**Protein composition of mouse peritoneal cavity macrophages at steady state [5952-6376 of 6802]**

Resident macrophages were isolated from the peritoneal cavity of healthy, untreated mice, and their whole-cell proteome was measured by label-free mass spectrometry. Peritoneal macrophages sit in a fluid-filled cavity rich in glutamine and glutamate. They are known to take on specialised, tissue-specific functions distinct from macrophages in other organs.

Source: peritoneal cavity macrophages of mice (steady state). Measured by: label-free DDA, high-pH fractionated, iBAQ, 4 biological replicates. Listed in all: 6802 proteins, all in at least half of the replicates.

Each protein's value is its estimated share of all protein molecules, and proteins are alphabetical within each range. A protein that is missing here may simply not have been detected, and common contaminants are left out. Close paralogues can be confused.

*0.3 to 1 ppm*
gene	description
Aars2	Alanine--tRNA ligase, mitochondrial
Abca2	ATP-binding cassette sub-family A member 2
Abcb10	ATP-binding cassette sub-family B member 10, mitochondrial
Ablim1	Actin-binding LIM protein 1
Acap1	Arf-GAP with coiled-coil, ANK repeat and PH domain-containing protein 1
Acsm1	Acyl-coenzyme A synthetase ACSM1, mitochondrial
Adap2	Arf-GAP with dual PH domain-containing protein 2
Adipoq	Adiponectin
Agap1	Arf-GAP with GTPase, ANK repeat and PH domain-containing protein 1
Ahnak2	
Akap9	A-kinase anchor protein 9
Aldoc	Fructose-bisphosphate aldolase C
Alkbh7	Alpha-ketoglutarate-dependent dioxygenase alkB homolog 7, mitochondrial
Als2	Alsin
Ambp	Protein AMBP
Amz2	Archaemetzincin-2
Apbb1	Amyloid beta precursor protein binding family B member 1
Arhgap23	Rho GTPase-activating protein 23
Arhgap24	Rho GTPase-activating protein 24
Arhgap6	Rho GTPase-activating protein 6
Arhgef5	Rho guanine nucleotide exchange factor 5
Arid4b	AT-rich interactive domain-containing protein 4B
Asb6	Ankyrin repeat and SOCS box protein 6
Atg4a	Cysteine protease ATG4A
Atm	Serine-protein kinase ATM
Atp11a	Phospholipid-transporting ATPase
Atp2b4	Plasma membrane calcium-transporting ATPase 4
Atxn1	Ataxin-1
B4gat1	Beta-1,4-glucuronyltransferase 1
Baz2a	Bromodomain adjacent to zinc finger domain protein 2A
Baz2b	Bromodomain adjacent to zinc finger domain protein 2B
Birc2	Baculoviral IAP repeat-containing protein 2
Blnk	B-cell linker protein
Bltp3a	Bridge-like lipid transfer protein family member 3A
Blzf1	Golgin-45
Bmpr2	Bone morphogenetic protein receptor type-2
Bmx	Cytoplasmic tyrosine-protein kinase BMX
Brd9	Bromodomain-containing protein 9
Bri3bp	BRI3-binding protein
Brpf1	Peregrin
Btbd2	BTB domain containing 2
Bud13	BUD13 homolog
C1galt1	Glycoprotein-N-acetylgalactosamine 3-beta-galactosyltransferase 1
Cactin	Splicing factor Cactin
Cass4	Cas scaffolding protein family member 4
Ccdc88c	Protein Daple
Ccdc91	Coiled-coil domain-containing protein 91
Ccnd3	G1/S-specific cyclin-D3
Ccr3	Probable C-C chemokine receptor type 3
Cd2	T-cell surface antigen CD2
Cd200r4/Cd200r1l	Cell surface glycoprotein CD200 receptor 4
Cenpb	Major centromere autoantigen B
Cenpc	Centromere protein C
Cep128	Centrosomal protein of 128 kDa
Cep68	Centrosomal protein of 68 kDa
Cerk	Ceramide kinase
Ces1d	Carboxylesterase 1D
Cgrrf1	Cell growth regulator with RING finger domain protein 1
Chd3	Chromodomain helicase DNA binding protein 3
Cntrl	Centriolin
Coil	Coilin
Col18a1	Collagen alpha-1(XVIII) chain
Col1a2	Collagen alpha-2(I) chain
Col6a3	Collagen alpha-3(VI) chain
Comp	Cartilage oligomeric matrix protein
Coq8a	Atypical kinase COQ8A, mitochondrial
Crebrf	CREB3 regulatory factor
Csf2rb	Cytokine receptor common subunit beta
Csf3r	Granulocyte colony-stimulating factor receptor
Cwf19l2	CWF19-like protein 2
Cyp2d22	Cytochrome P450
Cyp4f13	Cytochrome P450 CYP4F13
Daam1	Disheveled-associated activator of morphogenesis 1
Dctpp1	dCTP pyrophosphatase 1
Dcun1d5	DCN1-like protein 5
Ddx10	Probable ATP-dependent RNA helicase DDX10
Dhps	Deoxyhypusine synthase
Dhrs9	Dehydrogenase/reductase SDR family member 9
Dhx34	Probable ATP-dependent RNA helicase DHX34
Dhx37	DEAH (Asp-Glu-Ala-His) box polypeptide 37
Dicer1	Endoribonuclease Dicer
Dip2a	Disco-interacting protein 2 homolog A
Dipk1a	Divergent protein kinase domain 1A
Dlg5	Disks large homolog 5
Dmgdh	Dimethylglycine dehydrogenase, mitochondrial
Dnajb2	DnaJ homolog subfamily B member 2
Dvl2	Segment polarity protein dishevelled homolog DVL-2
Ecsit	Evolutionarily conserved signaling intermediate in Toll pathway, mitochondrial
Ehhadh	Peroxisomal bifunctional enzyme
Eif2ak3	Eukaryotic translation initiation factor 2-alpha kinase 3
Eif2ak4	eIF-2-alpha kinase GCN2
Elf2	ETS-related transcription factor Elf-2
Eml1	Echinoderm microtubule-associated protein-like 1
Entpd6	Ectonucleoside triphosphate diphosphohydrolase 6
Epb41l3	Band 4.1-like protein 3
Epg5	Ectopic P granules protein 5 homolog
Erc1	ELKS/Rab6-interacting/CAST family member 1
Erlec1	Endoplasmic reticulum lectin 1
Ern1	Serine/threonine-protein kinase/endoribonuclease IRE1
Evi5l	Ecotropic viral integration site 5 like
F7	Coagulation factor VII
Fah	Fumarylacetoacetase
Fam117b	Protein FAM117B
Fam234b	Protein FAM234B
Fastkd5	FAST kinase domain-containing protein 5, mitochondrial
Fbxl15	F-box/LRR-repeat protein 15
Fer1l4	Fer-1-like protein 4
Fggy	FGGY carbohydrate kinase domain-containing protein
Fhl1	Four and a half LIM domains protein 1
Filip1l	Filamin A-interacting protein 1-like
Flvcr1	Choline/ethanolamine transporter FLVCR1
Foxo1	Forkhead box protein O1
Fra10ac1	Protein FRA10AC1 homolog
Frmd4b	FERM domain-containing protein 4B
Fsd1l	FSD1-like protein
Fuca2	Plasma alpha-L-fucosidase
Galt	Galactose-1-phosphate uridylyltransferase
Gas2l1	GAS2-like protein 1
Gas6	Growth arrest-specific protein 6
Gdpgp1	GDP-D-glucose phosphorylase 1
Gemin4	Gem (Nuclear organelle) associated protein 4
Gga2	ADP-ribosylation factor-binding protein GGA2
Gimap4	GTPase IMAP family member 4
Gpatch4	G patch domain-containing protein 4
Gramd4	GRAM domain-containing protein 4
Grap2	GRB2-related adaptor protein 2
Grpel2	GrpE protein homolog 2, mitochondrial
Gsap	Gamma-secretase-activating protein
Gtpbp2	GTP-binding protein 2
H1-6	Histone H1t
Haus1	HAUS augmin-like complex subunit 1
Haus3	HAUS augmin-like complex subunit 3
Hdac5	Histone deacetylase 5
Helz	Probable helicase with zinc finger domain
Helz2	3'-5' exoribonuclease HELZ2
Hmg20b	SWI/SNF-related matrix-associated actin-dependent regulator of chromatin subfamily E member 1-related
Hmgcs1	Hydroxymethylglutaryl-CoA synthase, cytoplasmic
Hoga1	4-hydroxy-2-oxoglutarate aldolase, mitochondrial
Hook2	Protein Hook homolog 2
Hsd17b7	3-keto-steroid reductase/17-beta-hydroxysteroid dehydrogenase 7
Hsf1	Heat shock factor protein 1
Ibtk	Inhibitor of Bruton tyrosine kinase
Ift140	Intraflagellar transport protein 140 homolog
Igkv1-135	Immunoglobulin kappa variable 1-135
Il6st	Interleukin-6 receptor subunit beta
Ilrun	Protein ILRUN
Ino80	Chromatin-remodeling ATPase INO80
Inpp5a	Inositol polyphosphate-5-phosphatase A
Ints15	Integrator complex subunit 15
Ints8	Integrator complex subunit 8
Ireb2	Iron-responsive element-binding protein 2
Itpk1	Inositol-tetrakisphosphate 1-kinase
Jchain	Immunoglobulin J chain
Jmjd1c	Probable JmjC domain-containing histone demethylation protein 2C
Jund	Transcription factor JunD
Kctd9	BTB/POZ domain-containing protein KCTD9
Kdm1b	Lysine-specific histone demethylase 1B
Kdm3a	Lysine-specific demethylase 3A
Kdm4a	Lysine-specific demethylase 4A
Kiaa0319l	Dyslexia-associated protein KIAA0319-like protein
Kif16b	Kinesin-like protein KIF16B
Klc2	Kinesin light chain 2
Klhl11	Kelch-like protein 11
Klhl22	Kelch-like protein 22
Kptn	KICSTOR complex protein kaptin
Krt19	Keratin, type I cytoskeletal 19
Lama3	Laminin subunit alpha-3
Lamc1	Laminin subunit gamma-1
Lmtk2	Serine/threonine-protein kinase LMTK2
Lrp1b	Low-density lipoprotein receptor-related protein 1B
Lrrc58	Leucine-rich repeat-containing protein 58
Lrrk1	Leucine-rich repeat serine/threonine-protein kinase 1
Lsr	Lipolysis-stimulated lipoprotein receptor
Lss	Lanosterol synthase
Ly9	T-lymphocyte surface antigen Ly-9
Macf1	
Maco1	Macoilin
Maml1	Mastermind-like protein 1
Manea	Glycoprotein endo-alpha-1,2-mannosidase
Maob	Amine oxidase [flavin-containing] B
Map3k4	Mitogen-activated protein kinase kinase kinase 4
Map3k8	Mitogen-activated protein kinase kinase kinase 8
Mapkap1	Target of rapamycin complex 2 subunit MAPKAP1
Marchf1	E3 ubiquitin-protein ligase MARCHF1
Mast3	Microtubule-associated serine/threonine-protein kinase 3
Mblac2	Acyl-coenzyme A thioesterase MBLAC2
Mbtd1	MBT domain-containing protein 1
Mcoln1	Mucolipin-1
Mcrs1	Microspherule protein 1
Mdm1	Nuclear protein MDM1
Mettl15	12S rRNA N(4)-cytidine methyltransferase METTL15
Mettl2	tRNA N(3)-cytidine methyltransferase METTL2
Mlh1	DNA mismatch repair protein Mlh1
Mllt1	Btk-PH-domain binding protein
Mlxip	MLX-interacting protein
Mphosph8	M-phase phosphoprotein 8
Mrpl55	Large ribosomal subunit protein mL55
Mrps18a	Large ribosomal subunit protein mL66
Mrps31	Small ribosomal subunit protein mS31
Mrtfb	Myocardin-related transcription factor B
Mthfd2l	Bifunctional methylenetetrahydrofolate dehydrogenase/cyclohydrolase 2, mitochondrial
Mthfsd	Methenyltetrahydrofolate synthase domain-containing protein
Mul1	Mitochondrial ubiquitin ligase activator of NFKB 1
Myo10	Unconventional myosin-X
Naa38	N-alpha-acetyltransferase 38, NatC auxiliary subunit
Nars2	Asparaginyl-tRNA synthetase
Nde1	Nuclear distribution protein nudE homolog 1
Neil2	Endonuclease 8-like 2
Nf2	Merlin
Nfatc3	Nuclear factor of activated T-cells, cytoplasmic 3
Nfx1	Transcriptional repressor NF-X1
Nktr	NK-tumor recognition protein
Noa1	Nitric oxide-associated protein 1
Nol4/Nol4l	Nucleolar protein 4
Nom1	Nucleolar MIF4G domain-containing protein 1
Nop53	Ribosome biogenesis protein NOP53
Notch1	Neurogenic locus notch homolog protein 1
Nprl3	GATOR1 complex protein NPRL3
Nr1h2	Oxysterols receptor LXR-beta
Nr2c1	Nuclear receptor subfamily 2 group C member 1
Nrbf2	Nuclear receptor-binding factor 2
Nsmaf	Protein FAN
Nsmce4a	Non-structural maintenance of chromosomes element 4
Nudt18	8-oxo-dGDP phosphatase NUDT18
Nudt19	Acyl-coenzyme A diphosphatase NUDT19
Oas2	2'-5'-oligoadenylate synthase 2
Orc3	Origin recognition complex subunit 3
Orc4	Origin recognition complex subunit 4
Orc5	Origin recognition complex subunit 5
Otud1	OTU domain-containing protein 1
Otud7b	OTU domain-containing protein 7B
Pard3b	Partitioning defective 3 homolog B
Paxip1	PAX-interacting protein 1
Paxx	Protein PAXX
Pbx3	Pre-B-cell leukemia transcription factor 3
Pde4a	3',5'-cyclic-AMP phosphodiesterase 4A
Pde8a	High affinity cAMP-specific and IBMX-insensitive 3',5'-cyclic phosphodiesterase 8A
Pear1	Platelet endothelial aggregation receptor 1
Pex1	Peroxisomal ATPase PEX1
Pex10	Peroxisome biogenesis factor 10
Pex13	Peroxisomal membrane protein PEX13
Pfkfb3	6-phosphofructo-2-kinase/fructose-2, 6-biphosphatase 3 splice variant 1
Phip	PH-interacting protein
Phrf1	PHD and RING finger domain-containing protein 1
Phyh	Phytanoyl-CoA dioxygenase, peroxisomal
Pias4	E3 SUMO-protein ligase PIAS4
Piezo1	Piezo-type mechanosensitive ion channel component 1
Pik3ca	Phosphatidylinositol 4,5-bisphosphate 3-kinase catalytic subunit alpha isoform
Pik3cb	Phosphatidylinositol 4,5-bisphosphate 3-kinase catalytic subunit beta isoform
Pik3r2	Phosphatidylinositol 3-kinase regulatory subunit beta
Pja2	E3 ubiquitin-protein ligase Praja-2
Pkd2	Polycystin-2
Pklr	Pyruvate kinase PKLR
Plcl1	Inactive phospholipase C-like protein 1
Plekhg1	Pleckstrin homology domain containing, family G (with RhoGef domain) member 1
Pnisr	Arginine/serine-rich protein PNISR
Pnp2	Purine nucleoside phosphorylase
Poc5	Centrosomal protein POC5
Pola1	DNA polymerase alpha catalytic subunit
Polr3b	DNA-directed RNA polymerase III subunit RPC2
Polr3c	DNA-directed RNA polymerase III subunit RPC3
Polr3e	DNA-directed RNA polymerase III subunit RPC5
Pon1	Serum paraoxonase/arylesterase 1
Pot1b	Protection of telomeres protein 1
Ppl	Periplakin
Ppm1d	Protein phosphatase 1D
Ppm1e	Protein phosphatase 1E
Ppp1r37	Protein phosphatase 1 regulatory subunit 37
Ppp6r2	Serine/threonine-protein phosphatase 6 regulatory subunit 2
Prex2	Phosphatidylinositol 3,4,5-trisphosphate-dependent Rac exchanger 2 protein
Prickle1	Prickle-like protein 1
Prim1	DNA primase small subunit
Prim2	DNA primase large subunit
Prkdc	DNA-dependent protein kinase catalytic subunit
Prxl2a	Peroxiredoxin-like 2A
Prxl2c	Peroxiredoxin-like 2C
Psd3	PH and SEC7 domain-containing protein 3
Ptp4a3	Protein tyrosine phosphatase type IVA 3
Ptprm	Receptor-type tyrosine-protein phosphatase mu
Pyroxd1	Pyridine nucleotide-disulfide oxidoreductase domain-containing protein 1
Q91WD4	UPF0415 protein C7orf25 homolog
Q922M7	Ashwin
Qsox2	Sulfhydryl oxidase 2
R3hdm4	R3H domain-containing protein 4
Rab3il1	Guanine nucleotide exchange factor for Rab-3A
Rabl2	Rab-like protein 2A
Rad54l2	Helicase ARIP4
Raf1	RAF proto-oncogene serine/threonine-protein kinase
Rapgef6	Rap guanine nucleotide exchange factor (GEF) 6
Rasa2	Ras GTPase-activating protein 2
Rasa4	Ras GTPase-activating protein 4
Rasgrp4	RAS guanyl-releasing protein 4
Rbl2	Retinoblastoma-like protein 2
Rbm15b	Putative RNA-binding protein 15B
Rcn3	Reticulocalbin-3
Rcor3	REST corepressor 3
Relb	Transcription factor RelB
Resf1	Retroelement silencing factor 1
Rfx2	DNA-binding protein RFX2
Rgl1	Ral guanine nucleotide dissociation stimulator-like 1
Ric1	Guanine nucleotide exchange factor subunit RIC1
Rictor	Rapamycin-insensitive companion of mTOR
Rif1	Telomere-associated protein RIF1
Rlim	E3 ubiquitin-protein ligase RLIM
Rnf216	E3 ubiquitin-protein ligase RNF216
Rrm2	Ribonucleoside-diphosphate reductase subunit M2
Rrm2b	Ribonucleoside-diphosphate reductase subunit M2 B
Rsbn1l	Round spermatid basic protein 1-like
Rsrc2	Arginine/serine-rich coiled-coil protein 2
Sco1	Protein SCO1 homolog, mitochondrial
Secisbp2	Selenocysteine insertion sequence-binding protein 2
Secisbp2l	Selenocysteine insertion sequence-binding protein 2-like
Septin10	Septin-10
Serac1	Protein SERAC1
Sergef	Secretion-regulating guanine nucleotide exchange factor
Serpinf2	Alpha-2-antiplasmin
Serpinh1	Serpin H1
Sesn1	Sestrin-1
Sgip1	SH3-containing GRB2-like protein 3-interacting protein 1
Shprh	E3 ubiquitin-protein ligase SHPRH
Shq1	Protein SHQ1 homolog
Sik2	Serine/threonine-protein kinase SIK2
Sipa1l1	Signal-induced proliferation-associated 1-like protein 1
Sirpb1a	Tyrosine-protein phosphatase non-receptor type substrate 1
Sirt6	NAD-dependent protein deacylase sirtuin-6
Ski	Ski oncogene
Slc12a2	Solute carrier family 12 member 2
Slc25a40	Mitochondrial glutathione transporter SLC25A40
Slc35c1	GDP-fucose transporter 1
Slc4a7	Sodium bicarbonate cotransporter 3
Slc8a1	Sodium/calcium exchanger 1
Slco2b1	Solute carrier organic anion transporter family member 2B1
Smarcad1	SWI/SNF-related matrix-associated actin-dependent regulator of chromatin subfamily A containing DEAD/H box 1
Smg6	Telomerase-binding protein EST1A
Smg7	Nonsense-mediated mRNA decay factor SMG7
Snrk	SNF-related serine/threonine-protein kinase
Snta1	Alpha-1-syntrophin
Sos1	Son of sevenless homolog 1
Sp140	Sp140 nuclear body protein
Sp4	Transcription factor Sp4
Spen	Msx2-interacting protein
Srcap	Snf2-related CREBBP activator protein
Srfbp1	Serum response factor-binding protein 1
Ssh1	Protein phosphatase Slingshot homolog 1
Stard13	StAR-related lipid transfer protein 13
Syn1	Synapsin-1
Synm	Synemin
Taf11	Transcription initiation factor TFIID subunit 11
Taf2	Transcription initiation factor TFIID subunit 2
Taf3	Transcription initiation factor TFIID subunit 3
Taf5l	TAF5-like RNA polymerase II p300/CBP-associated factor-associated factor 65 kDa subunit 5L
Tafazzin	Tafazzin
Tango6	Transport and Golgi organization protein 6 homolog
Tbc1d4	TBC1 domain family member 4
Tdp1	Tyrosyl-DNA phosphodiesterase 1
Tdp2	Tyrosyl-DNA phosphodiesterase 2
Tecpr2	Tectonin beta-propeller repeat containing 2
Tent2	Poly(A) RNA polymerase GLD2
Tepsin	AP-4 complex accessory subunit Tepsin
Tex2	Testis-expressed protein 2
Thap12	52 kDa repressor of the inhibitor of the protein kinase
Tigar	Fructose-2,6-bisphosphatase TIGAR
Tle4/Tle1	Transducin-like enhancer protein 4
Tmco1	Calcium load-activated calcium channel
Tmem135	Transmembrane protein 135
Tmem143	Transmembrane protein 143
Tmem177	Transmembrane protein 177
Tmem94	Transmembrane protein 94
Tnfrsf21	Tumor necrosis factor receptor superfamily member 21
Tnrc6b	Trinucleotide repeat-containing gene 6B protein
Tnrc6c	Trinucleotide repeat-containing gene 6C protein
Tns3	Tensin-3
Tnxb	Tenascin X
Tpcn2	Two pore channel protein 2
Trim16	Tripartite motif-containing protein 16
Trim41	E3 ubiquitin-protein ligase TRIM41
Trmt11	tRNA (guanine(10)-N(2))-methyltransferase TRMT11
Trpc4ap	Short transient receptor potential channel 4-associated protein
Trpv2	Transient receptor potential cation channel subfamily V member 2
Trub1	Pseudouridylate synthase TRUB1
Ttbk1	Tau-tubulin kinase 1
Ttc13	Tetratricopeptide repeat domain 13
Ttf1	Transcription termination factor 1
Ttf2	Transcription termination factor 2
Tubgcp6	Gamma-tubulin complex component 6
Txndc11	Thioredoxin domain-containing protein 11
Txnrd3	Thioredoxin reductase 3
Uaca	Uveal autoantigen with coiled-coil domains and ankyrin repeats
Ubr3	E3 ubiquitin-protein ligase UBR3
Urb1	Nucleolar pre-ribosomal-associated protein 1
Urgcp	Up-regulator of cell proliferation
Usp30	Ubiquitin carboxyl-terminal hydrolase 30
Usp32	Ubiquitin carboxyl-terminal hydrolase 32
Usp38	Ubiquitin carboxyl-terminal hydrolase 38
Uvssa	UV-stimulated scaffold protein A
Vnn3	Vascular non-inflammatory molecule 3
Vps13d	Vacuolar protein sorting 13D
Vtn	Vitronectin
Wdr47	WD repeat-containing protein 47
Wdr59	GATOR2 complex protein WDR59
Wdr70	WD repeat-containing protein 70
Wdr83	WD repeat domain-containing protein 83
Wdtc1	WD and tetratricopeptide repeats protein 1
Wwox	WW domain-containing oxidoreductase
Xbp1	X-box-binding protein 1
Xlr	X-linked lymphocyte-regulated protein PM1
Xpr1	Solute carrier family 53 member 1
Xrcc4	DNA repair protein XRCC4
Zc3h8	Zinc finger CCCH domain-containing protein 8
Zcchc2	Zinc finger CCHC domain-containing protein 2
Zer1	Protein zer-1 homolog
Zfhx4	Zinc finger homeobox protein 4
Zfp512b	Zinc finger protein 512B
Zfp809	Zinc finger protein 809
Zfp825	Zinc finger protein 825
Zfp869	Zinc finger protein 869
Zfyve1	Zinc finger FYVE domain-containing protein 1
Zfyve16	Zinc finger FYVE domain-containing protein 16
Zhx1	Zinc fingers and homeoboxes protein 1
Zmynd11	Zinc finger MYND domain-containing protein 11
Znf280c	Zinc finger protein 280C
Znf281	Zinc finger protein 281
Znf385a	Zinc finger protein 385A
Znf513	Zinc finger protein 513
Znf655	Zinc finger protein 655